== Mus musculus Scgb2b24 Secretoglobin family 2B member 24 ==

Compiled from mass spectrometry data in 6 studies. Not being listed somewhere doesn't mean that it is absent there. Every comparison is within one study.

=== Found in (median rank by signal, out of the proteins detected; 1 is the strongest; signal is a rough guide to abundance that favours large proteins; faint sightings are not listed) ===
tear fluid	#8 of 1300 (2 studies, 4 to 13)
lacrimal gland	#52 of 1500 (1 study)
saliva	#300 of 2700 (1 study)
urine	#310 of 1300 (2 studies, 300 to 320)

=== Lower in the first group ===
female vs male, in young mice [tear fluid of C57BL/6 mice]: 2.3-fold (n=9)